**Trpc4ap, Transient receptor potential cation channel, subfamily C, member 4 associated protein, Rattus norvegicus [A6KI52]**

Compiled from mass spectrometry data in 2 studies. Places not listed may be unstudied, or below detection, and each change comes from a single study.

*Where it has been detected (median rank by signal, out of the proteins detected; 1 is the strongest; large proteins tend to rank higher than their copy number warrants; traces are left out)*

- cultured neuronal cells	rank 2000 of 6300 (1 study)
- INS-1E cells	rank 4800 of 10000 (1 study)

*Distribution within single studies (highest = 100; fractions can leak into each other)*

- fractions of INS-1E cells: cytoplasm 100, whole 42, nucleus 28, membranes 26

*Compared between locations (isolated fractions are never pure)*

- cytoplasm vs total lysate [Rattus norvegicus INS-1E cells]: 1.8-fold higher (n=3)
- membrane fraction vs total lysate [Rattus norvegicus INS-1E cells]: 2-fold lower (n=3)
- nucleus vs total lysate [Rattus norvegicus INS-1E cells]: 1.6-fold lower (n=3)